Bacillus subtilis darB Cyclic di-AMP receptor B

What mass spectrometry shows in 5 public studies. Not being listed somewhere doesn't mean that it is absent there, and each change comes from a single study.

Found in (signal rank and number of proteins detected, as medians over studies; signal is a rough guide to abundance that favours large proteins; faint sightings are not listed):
- cultured cells  no. 880 of 1700 (3 studies, 610 to 970)

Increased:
- 3% ethanol (60 min) vs untreated — Bacillus subtilis PY79 wild-type cells — 2.6-fold (n=3)
- transition phase vs late exponential phase, wild type — Bacillus subtilis 168 cells grown in LB — 2.9-fold (n=4)
- transition phase vs late exponential phase, ymcA deletion — Bacillus subtilis 168 cells grown in LB — 3-fold (n=4)
- transition phase vs late exponential phase, (p)ppGpp0 mutant — Bacillus subtilis 168 cells grown in LB — 2-fold (n=4)
- transition phase vs late exponential phase, (p)ppGpp0 ymcA double mutant — Bacillus subtilis 168 cells grown in LB — 2.4-fold (n=4)
- 20 h vs 8 h of biofilm growth — pellicle biofilm of Bacillus subtilis NCIB 3610 — 2.8-fold (n=3)
- 32 h vs 8 h of biofilm growth — pellicle biofilm of Bacillus subtilis NCIB 3610 — 3-fold (n=3)

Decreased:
- ymcA deletion vs (p)ppGpp0 parent, late exponential phase — Bacillus subtilis 168 cells grown in LB — 2.1-fold (n=4)